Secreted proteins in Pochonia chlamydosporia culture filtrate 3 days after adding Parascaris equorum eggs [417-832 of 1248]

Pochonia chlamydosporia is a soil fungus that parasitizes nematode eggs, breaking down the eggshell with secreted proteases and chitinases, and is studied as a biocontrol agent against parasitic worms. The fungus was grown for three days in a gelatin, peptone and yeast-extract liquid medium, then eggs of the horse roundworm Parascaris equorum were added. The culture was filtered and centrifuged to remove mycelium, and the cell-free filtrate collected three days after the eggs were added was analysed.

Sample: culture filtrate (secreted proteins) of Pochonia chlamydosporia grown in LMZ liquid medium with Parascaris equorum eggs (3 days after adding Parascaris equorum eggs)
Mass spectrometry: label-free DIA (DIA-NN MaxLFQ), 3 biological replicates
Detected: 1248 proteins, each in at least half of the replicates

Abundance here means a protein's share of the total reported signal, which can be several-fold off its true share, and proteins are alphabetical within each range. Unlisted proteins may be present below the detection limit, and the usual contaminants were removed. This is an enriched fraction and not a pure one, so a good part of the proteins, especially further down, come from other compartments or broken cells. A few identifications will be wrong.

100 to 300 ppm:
PRT1, Eukaryotic translation initiation factor 3 subunit B
VFPPC_00275, ATP synthase subunit 4
VFPPC_00281, Acid phosphatase
VFPPC_00333, dolichyl-diphosphooligosaccharide--protein glycotransferase
VFPPC_00449, 26S protease regulatory subunit 7
VFPPC_00451, quinol--cytochrome-c reductase
VFPPC_00499, NTF2-like protein
VFPPC_00676, Multifunctional fusion protein
VFPPC_00745, S-adenosylmethionine-dependent methyltransferase superfamily domain-containing protein
VFPPC_00771, Plectin/S10 domain-containing protein
VFPPC_00979, Septin
VFPPC_00993, RNA helicase
VFPPC_01140, Glucose-6-phosphate 1-epimerase
VFPPC_01335, Endoribonuclease L-PSP
VFPPC_01336, Alanine racemase domain-containing protein
VFPPC_01679, Glucose/sorbosone dehydrogenase
VFPPC_01819, Choline oxidase
VFPPC_01850, Cytochrome b-c1 complex subunit 2, mitochondrial
VFPPC_01881, O-acetylhomoserine
VFPPC_02289, Carboxylic ester hydrolase
VFPPC_02341, Lipase/esterase family protein
VFPPC_02488, Aspartic proteinase
VFPPC_02740, Enoyl-CoA hydratase
VFPPC_02852, 6-phosphogluconolactonase
VFPPC_03003, 14-3-3 protein
VFPPC_03020, alpha-mannosidase
VFPPC_03070, Glutamate carboxypeptidase
VFPPC_03075, 5-hydroxyisourate hydrolase
VFPPC_03121, Proteasome subunit alpha type
VFPPC_03178, Carbonic anhydrase
VFPPC_03227, Glutathione S-transferase
VFPPC_03350, Superoxide dismutase
VFPPC_03692, isocitrate dehydrogenase (NAD(+))
VFPPC_03698, Elongation factor 2
VFPPC_03713, RNP domain-containing protein
VFPPC_04462, Eukaryotic translation initiation factor 5
VFPPC_04492, Esterase
VFPPC_04576, alpha-L-fucosidase
VFPPC_04661, non-specific serine/threonine protein kinase
VFPPC_04909, lysine--tRNA ligase
VFPPC_04919, pyridoxal 5'-phosphate synthase (glutamine hydrolyzing)
VFPPC_04964, Glutathione S-transferase Gst3
VFPPC_05005, 3-hydroxyisobutyrate dehydrogenase
VFPPC_05166, Nuclear segregation protein (Bfr1)
VFPPC_05258, ATP synthase subunit 5, mitochondrial
VFPPC_05281, Homoserine acetyltransferase
VFPPC_05320, Polysaccharide lyase family 7 protein
VFPPC_05413, 1-aminocyclopropane-1-carboxylate deaminase
VFPPC_05481, Uroporphyrinogen decarboxylase
VFPPC_06576, Glyoxalase-like domain-containing protein
VFPPC_06828, Pyruvate decarboxylase
VFPPC_07068, Transcriptional repressor rco-1
VFPPC_07402, Ketol-acid reductoisomerase, mitochondrial
VFPPC_07664, 40S ribosomal protein S17
VFPPC_07785, Right handed beta helix region domain-containing protein
VFPPC_07853, Lysophospholipase
VFPPC_07858, 5'-nucleotidase
VFPPC_07982, Cytochrome P450-like protein
VFPPC_08216, Coatomer subunit alpha
VFPPC_08247, NAD-specific glutamate dehydrogenase
VFPPC_08425, Immunogenic protein
VFPPC_08499, Stress responsive alpha-beta barrel
VFPPC_08777, CS-like domain-containing protein
VFPPC_08796, 3-hydroxy-3-methylglutaryl coenzyme A reductase
VFPPC_08823, histone deacetylase
VFPPC_09027, Mannan endo-1,6-alpha-mannosidase
VFPPC_09092, ribonuclease T2
VFPPC_09103, Rab GDP dissociation inhibitor
VFPPC_09409, Malate dehydrogenase
VFPPC_09478, Calcineurin-like phosphoesterase
VFPPC_09557, Cadherin-like protein
VFPPC_09823, beta-glucosidase
VFPPC_10078, SnoaL-like domain-containing protein
VFPPC_10119, Amine oxidase
VFPPC_10271, ATP-dependent rRNA helicase RRP3
VFPPC_10740, Secreted protein
VFPPC_11639, GMC oxidoreductase
VFPPC_12832, Deoxyuridine 5'-triphosphate nucleotidohydrolase
VFPPC_12951, ATP citrate synthase
VFPPC_12962, SPFH domain / band 7 family domain-containing protein
VFPPC_13068, Phosphoenolpyruvate carboxykinase (ATP)
VFPPC_13138, Carboxylic ester hydrolase
VFPPC_13446, Diphosphomevalonate decarboxylase
VFPPC_13667, 60S ribosomal protein L21
VFPPC_14080, alpha-1,2-Mannosidase
VFPPC_14090, Uncharacterized protein
VFPPC_14120, Amidohydrolase
VFPPC_14239, Carbohydrate-binding module family 48 protein
VFPPC_14285, Amidohydrolase family protein
VFPPC_14427, ATP synthase subunit d, mitochondrial
VFPPC_14528, Serine/threonine-protein phosphatase
VFPPC_14549, Proteasome subunit beta
VFPPC_14554, LCCL domain-containing protein
VFPPC_14646, Amine oxidase
VFPPC_14756, Dolichol-phosphate mannosyltransferase subunit 1
VFPPC_14877, Thioredoxin-like protein
VFPPC_15148, T-complex protein 1 subunit delta
VFPPC_15251, Ribonucleoside-diphosphate reductase
VFPPC_15342, Vip1
VFPPC_15569, 60S ribosomal protein L37a
VFPPC_15678, ThiJ/PfpI family protein
VFPPC_15898, Chaperonin
VFPPC_16041, Serine hydroxymethyltransferase
VFPPC_16084, Mitochondrial F1F0-ATP synthase, subunit G
VFPPC_16636, 60S ribosomal protein L23
VFPPC_17571, Proteasome subunit alpha type-7

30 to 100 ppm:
ALA1, Alanine--tRNA ligase
BNA5, Kynureninase
TIF35, Eukaryotic translation initiation factor 3 subunit G
TIF6, Eukaryotic translation initiation factor 6
VFPPC_00069, Aldehyde dehydrogenase
VFPPC_00149, Cupin protein
VFPPC_00191, Isocitrate lyase
VFPPC_00230, Pyruvate carboxylase
VFPPC_00312, Apple domain-containing protein
VFPPC_00328, Peroxisomal dehydratase
VFPPC_00386, Uncharacterized protein
VFPPC_00441, Ankyrin repeat protein
VFPPC_00452, Ran GTPase activating protein 1
VFPPC_00492, Endoribonuclease l-PSP domain-containing protein
VFPPC_00500, Vacuolar protein sorting/targeting protein 10
VFPPC_00511, Bifunctional purine biosynthesis protein ADE16
VFPPC_00559, Dipeptidyl peptidase 3
VFPPC_00565, RNA helicase
VFPPC_00611, KH domain RNA binding protein
VFPPC_00672, Phosphoacetylglucosamine mutase
VFPPC_00696, Proteosome beta subunit protease
VFPPC_00704, Cystathionine gamma-lyase
VFPPC_00753, Ubiquitin fusion degradation protein
VFPPC_00839, NADH-ubiquinone oxidoreductase, mitochondrial
VFPPC_00862, Iron transport multicopper oxidase FET3
VFPPC_00880, Aminotransferase, classes I and II
VFPPC_00958, ferroxidase
VFPPC_00965, argininosuccinate synthase
VFPPC_00996, Exportin-1
VFPPC_01217, Aldehyde reductase
VFPPC_01270, homogentisate 1,2-dioxygenase
VFPPC_01284, Acyl-CoA N-acyltransferase
VFPPC_01297, ABC transporter
VFPPC_01315, Xanthine phosphoribosyltransferase 1
VFPPC_01321, Hydrophobic surface binding protein A domain-containing protein
VFPPC_01400, Cyclin-dependent kinase 1
VFPPC_01409, S-methyl-5'-thioadenosine phosphorylase
VFPPC_01442, DUF1237 domain-containing protein
VFPPC_01450, Neutral ceramidase
VFPPC_01460, Glucosamine-6-phosphate isomerase
VFPPC_01489, Glucose-repressible protein Grg1
VFPPC_01529, Fatty acid activator Faa4
VFPPC_01562, Lactoylglutathione lyase
VFPPC_01607, Flavin-nucleotide-binding protein
VFPPC_01609, Protein GCN20
VFPPC_01614, Activator of Hsp90 ATPase
VFPPC_01645, Pre-mRNA splicing factor
VFPPC_01680, Protein transport protein SEC13
VFPPC_01682, Proteinrelated to glucan 1, 4-alpha-glucosidase
VFPPC_01714, NADH-ubiquinone oxidoreductase-like protein
VFPPC_01752, Importin beta-4 subunit
VFPPC_01773, Peptidase T2, asparaginase 2
VFPPC_01856, Vacuolar proton pump subunit B
VFPPC_01995, FGGY-family pentulose kinase
VFPPC_02160, Mitochondrial phosphate carrier protein
VFPPC_02166, Cystathionine beta-synthase
VFPPC_02240, Xaa-Pro aminopeptidase
VFPPC_02309, Phosphate transporter (Pho88)
VFPPC_02370, Transesterase (LovD)
VFPPC_02385, Alpha beta hydrolase fold-3 domain-containing protein
VFPPC_02442, FAD linked oxidase domain-containing protein
VFPPC_02448, Carboxylic ester hydrolase
VFPPC_02461, Twinfilin-1
VFPPC_02484, Catalytic protein
VFPPC_02595, Uncharacterized protein
VFPPC_02596, S-formylglutathione hydrolase
VFPPC_02669, DNA topoisomerase
VFPPC_02737, Cysteine synthase
VFPPC_02772, Coronin
VFPPC_02947, ThiJ/PfpI family protein
VFPPC_02963, Proteasome subunit beta
VFPPC_02964, C2 domain-containing protein
VFPPC_02995, Glycoside hydrolase family 18
VFPPC_02996, DNA topoisomerase I
VFPPC_03007, protein-synthesizing GTPase
VFPPC_03014, Proline iminopeptidase
VFPPC_03050, Succinate dehydrogenase [ubiquinone] flavoprotein subunit, mitochondrial
VFPPC_03096, Glutamine synthetase
VFPPC_03107, Cystathionine beta-lyase/cystathionine gamma-synthase
VFPPC_03125, Nitrilase family protein (Nit3)
VFPPC_03192, Cysteine desulfurylase
VFPPC_03207, Polysaccharide lyase family 8 protein
VFPPC_03299, Transferase family protein
VFPPC_03314, Microcystin LR degradation protein MlrC
VFPPC_03318, Onanonoxo-7-onima-8-eninoihtemlysoneda
VFPPC_03490, 2-oxoglutarate dehydrogenase, mitochondrial
VFPPC_03506, Histone H3
VFPPC_03511, DNA replication licensing factor MCM3
VFPPC_03514, Carnitine acetyl transferase
VFPPC_03577, Fatty acid synthase subunit alpha
VFPPC_03582, Ferrochelatase
VFPPC_03585, Cell division control protein 3
VFPPC_03653, Acetylornithine deacetylase
VFPPC_03852, Urea amidolyase
VFPPC_03922, 3-isopropylmalate dehydratase
VFPPC_03971, Exo-beta-1,3-glucanase
VFPPC_04180, Polysaccharide lyase family 7
VFPPC_04335, Xylulose kinase
VFPPC_04370, Guanine nucleotide-binding protein alpha subunit
VFPPC_04440, Cell division control protein 42 homolog
VFPPC_04454, phenylalanine--tRNA ligase
VFPPC_04455, Protein phosphatase PP2A regulatory subunit A
VFPPC_04466, Eukaryotic translation initiation factor subunit eIF-4F
VFPPC_04523, Protein transport protein SEC23
VFPPC_04539, AP-1 complex subunit gamma-1
VFPPC_04606, Translation initiation factor SUI1
VFPPC_04696, methylcrotonoyl-CoA carboxylase
VFPPC_04712, aspartate-semialdehyde dehydrogenase
VFPPC_04822, Glutamate decarboxylase
VFPPC_04917, tRNA selenocysteine-associated protein
VFPPC_04991, Glycolipid 2-alpha-mannosyltransferase
VFPPC_05033, Peroxidase
VFPPC_05176, Survival factor 1
VFPPC_05213, Acyl coA binding protein domain-containing protein
VFPPC_05235, Phosphomevalonate kinase
VFPPC_05303, Cellobiose dehydrogenase
VFPPC_05312, beta-N-acetylhexosaminidase
VFPPC_05487, SUN family protein
VFPPC_05548, Non-heme chloroperoxidase
VFPPC_05608, Uncharacterized protein
VFPPC_05636, Chromosome segregation protein Cse1
VFPPC_05677, Exonuclease III
VFPPC_05754, Metalloprotease
VFPPC_05769, Mitochondrial import receptor subunit tom-40
VFPPC_05783, Proteinase T
VFPPC_05809, 3-hydroxybutyryl-CoA dehydrogenase
VFPPC_05893, Dihydroxyacetone kinase (DakA)
VFPPC_05904, Farnesyl pyrophosphate synthetase
VFPPC_05988, Alkaline phosphatase
VFPPC_06020, Outer membrane autotransporter
VFPPC_06049, Secreted aspartic proteinase
VFPPC_06095, Proteasome subunit alpha type
VFPPC_06121, Cullin binding protein CanA
VFPPC_06126, Probable beta-glucosidase F
VFPPC_06142, Uncharacterized protein
VFPPC_06153, Presequence protease, mitochondrial
VFPPC_06178, NlpC/P60-like cell-wall peptidase
VFPPC_06231, Small nuclear ribonucleoprotein Sm D3
VFPPC_06327, SEP domain-containing protein
VFPPC_06386, Uncharacterized protein
VFPPC_06409, Carboxylic ester hydrolase
VFPPC_06523, Oxidoreductase
VFPPC_06529, Signal recognition particle 54 kDa protein
VFPPC_06614, Pyruvate dehydrogenase E1 component subunit beta
VFPPC_06692, D-galacturonic acid reductase
VFPPC_06714, Glyoxalase/bleomycin resistance protein/dioxygenase
VFPPC_06750, Actin-related protein 2/3 complex subunit 4
VFPPC_06752, Phosphatidylinositol transfer protein SFH5
VFPPC_06973, RNA recognition motif containing protein
VFPPC_06974, NUDIX domain-containing protein
VFPPC_07032, Pre-mRNA processing splicing factor 8
VFPPC_07040, Lectin family integral membrane protein
VFPPC_07126, Sulfite reductase beta subunit
VFPPC_07146, glutamine--tRNA ligase
VFPPC_07157, Retinal dehydrogenase 2
VFPPC_07190, Arginosuccinase
VFPPC_07298, 5-oxoprolinase
VFPPC_07346, Actin cortical patch component
VFPPC_07398, glutamate-5-semialdehyde dehydrogenase
VFPPC_07474, Fimbrin
VFPPC_07665, SH3 domain-containing protein
VFPPC_07682, Regulatory P domain-containing protein
VFPPC_07689, Alpha/beta hydrolase fold family protein
VFPPC_07761, Acyl-CoA dehydrogenase
VFPPC_07767, Sec14 cytosolic factor
VFPPC_07864, GMC oxidoreductase
VFPPC_07870, dihydroxy-acid dehydratase
VFPPC_07883, Glycoside hydrolase family 28
VFPPC_07898, Succinate--CoA ligase
VFPPC_07904, Glycoside hydrolase family 55 protein
VFPPC_07919, Chromatin-remodeling ATPase INO80
VFPPC_07970, Prenylcysteine oxidase
VFPPC_07998, Methylglutaconyl-CoA hydratase
VFPPC_08100, Mitochondrial import inner membrane translocase subunit Tim17 family protein
VFPPC_08294, Acetamidase
VFPPC_08390, Endoplasmic reticulum transmembrane protein
VFPPC_08419, mitochondrial processing peptidase
VFPPC_08486, Cysteine proteinase 1, mitochondrial
VFPPC_08545, Probable endonuclease LCL3
VFPPC_08546, Transaldolase
VFPPC_08558, 3-methylcrotonyl-CoA carboxylase subunit alpha
VFPPC_08615, Protein arg-6, mitochondrial
VFPPC_08791, KEX1 protease
VFPPC_08806, DJ-1/PfpI family protein
VFPPC_08831, Oxalate decarboxylase oxdC
VFPPC_08869, Thioredoxin-like protein
VFPPC_08897, Six-hairpin glycosidase-like protein
VFPPC_08947, Heat shock protein
VFPPC_08996, Acetoacetyl-CoA reductase
VFPPC_09034, Peptidase C14
VFPPC_09047, Protein import receptor MAS20-related protein
VFPPC_09078, Reticulon-like protein
VFPPC_09105, Orotate phosphoribosyltransferase
VFPPC_09123, Soluble quinoprotein glucose/sorbosone dehydrogenase
VFPPC_09147, 26S protease regulatory subunit S10B
VFPPC_09166, Activating signal cointegrator 1 complex subunit 3
VFPPC_09198, Lipase
VFPPC_09204, Exocyst complex component Sec10
VFPPC_09210, Probable beta-glucosidase btgE
VFPPC_09212, threonine--tRNA ligase
VFPPC_09230, Proteasome subunit beta
VFPPC_09278, Gamma-glutamyltransferase
VFPPC_09305, Phosphoglycerate mutase family protein
VFPPC_09380, Dimeric alpha-beta barrel
VFPPC_09527, Poly(A)+ RNA export protein
VFPPC_09668, Glyoxalase/Bleomycin resistance protein/Dioxygenase superfamily
VFPPC_09676, Amine oxidase
VFPPC_09707, NmrA family transcriptional regulator
VFPPC_09723, Retinal dehydrogenase 2
VFPPC_09763, Pyruvate kinase
VFPPC_09848, ubiquitinyl hydrolase 1
VFPPC_09851, Cell division control protein 12
VFPPC_10249, Glycosyl hydrolases family 43 domain-containing protein
VFPPC_10258, Uncharacterized protein
VFPPC_10455, NLP/P60 protein
VFPPC_10731, Mannan endo-1,6-alpha-mannosidase
VFPPC_10737, Dihydrodipicolinate synthetase family protein
VFPPC_10925, cellulase
VFPPC_10948, L-xylulose reductase
VFPPC_11036, Polyubiquitin binding protein
VFPPC_11038, glucan endo-1,3-beta-D-glucosidase
VFPPC_11090, Glucose-methanol-choline (Gmc) oxidoreductase
VFPPC_11113, Copper transport protein
VFPPC_11139, Subtilisin-like protease Pr1B
VFPPC_11262, Alpha-1,2-mannosidase subfamily
VFPPC_11654, Agmatine deiminase
VFPPC_11935, Mitochondrial-processing peptidase subunit alpha protein
VFPPC_12219, Histidine kinase
VFPPC_12741, proteasome endopeptidase complex
VFPPC_12872, PCI domain-containing protein
VFPPC_12888, Cytochrome c oxidase polypeptide VIb
VFPPC_12920, Adenylosuccinate lyase
VFPPC_12968, RNA recognition motif domain-containing protein
VFPPC_12995, Autophagy-related protein
VFPPC_12996, 26S proteasome regulatory subunit rpn-8
VFPPC_13018, 40S ribosomal protein S2
VFPPC_13131, Cell differentiation protein rcd1
VFPPC_13163, Proteasome subunit alpha type
VFPPC_13170, Ribosomal protein L15
VFPPC_13193, Transmembrane protein
VFPPC_13433, Protein HRI1
VFPPC_13461, Proteasome subunit alpha type
VFPPC_13588, Proteasome subunit beta
VFPPC_13594, 60s acidic ribosomal protein domain-containing protein
VFPPC_13647, Glucan endo-1,3-beta-glucosidase
VFPPC_13693, Nascent polypeptide-associated complex subunit beta
VFPPC_13727, NAD dependent epimerase/dehydratase
VFPPC_13798, V-type proton ATPase subunit a
VFPPC_13810, Uncharacterized protein
VFPPC_13827, Activator of hsp90 ATPase 1-like protein
VFPPC_13914, Proteasome subunit beta
VFPPC_13919, Small nuclear ribonucleoprotein Sm D2
VFPPC_13952, Periplasmic binding protein-like II
VFPPC_13976, glutamate--tRNA ligase
VFPPC_14005, Ribosomal l38e protein family domain-containing protein
VFPPC_14013, Terpene cyclase/mutase family member
VFPPC_14021, Alpha-ketoglutarate-dependent sulfonate dioxygenase protein
VFPPC_14047, DUF2961 domain-containing protein
VFPPC_14092, AA1-like domain-containing protein
VFPPC_14121, SnoaL-like domain-containing protein
VFPPC_14160, DUF1237 domain-containing protein
VFPPC_14186, Cytochrome b5
VFPPC_14246, Coatomer subunit beta'
VFPPC_14315, Glutaredoxin Grx1
VFPPC_14332, Aldose-1-epimerase
VFPPC_14369, Uricase
VFPPC_14397, DUF7492 domain-containing protein
VFPPC_14445, Beta-Ig-H3/Fasciclin
VFPPC_14499, DUF1237 domain-containing protein
VFPPC_14539, Proteasome subunit alpha type
VFPPC_14573, 40S ribosomal protein S24
VFPPC_14610, GCN5-related N-acetyltransferase (GNAT) domain-containing protein
VFPPC_14611, methionine--tRNA ligase
VFPPC_14651, Protein PBDC1 homolog
VFPPC_14671, Elongation factor 1 gamma domain-containing protein
VFPPC_14690, Ribosome maturation protein SBDS
VFPPC_14761, Phosphoesterase superfamily protein
VFPPC_14894, DEHA2F08118p-like protein
VFPPC_14895, FAD dependent oxidoreductase
VFPPC_14905, ATP phosphoribosyltransferase
VFPPC_15082, 2-keto-4-pentenoate hydratase
VFPPC_15123, Phosphotransferase
VFPPC_15169, 26S proteasome complex ubiquitin receptor, subunit Rpn13
VFPPC_15234, Mitochondrial ATP synthase epsilon chain domain-containing protein
VFPPC_15258, 60S ribosomal protein L27
VFPPC_15259, 4-hydroxyphenylpyruvate dioxygenase
VFPPC_15329, WD repeat containing protein 44
VFPPC_15373, Uncharacterized protein
VFPPC_15418, Hydroxymethylglutaryl-CoA synthase
VFPPC_15505, Uncharacterized protein
VFPPC_15531, aspartyl aminopeptidase
VFPPC_15592, ATP synthase subunit gamma, mitochondrial
VFPPC_15834, Malate synthase
VFPPC_15973, GMP synthase (glutamine-hydrolyzing)
VFPPC_16202, NLP/P60 protein
VFPPC_16320, Deoxyribonuclease nucA/NucB domain-containing protein
VFPPC_16403, Beta-mannosidase B
VFPPC_16534, peptidylprolyl isomerase
VFPPC_16542, Cytochrome b-c1 complex subunit 8
VFPPC_16613, inositol-3-phosphate synthase
VFPPC_16680, Citrate synthase
VFPPC_16734, Peptidase S1/S6, chymotrypsin/Hap, active site protein
VFPPC_16817, Ser/Thr protein phosphatase family
VFPPC_16870, Carboxypeptidase
VFPPC_16947, Zinc-binding dehydrogenase
VFPPC_16972, Exported protein
VFPPC_17589, Stm1 domain-containing protein
VFPPC_17752, Clathrin heavy chain
VFPPC_17866, Arginase
VFPPC_18103, S-(Hydroxymethyl)glutathione dehydrogenase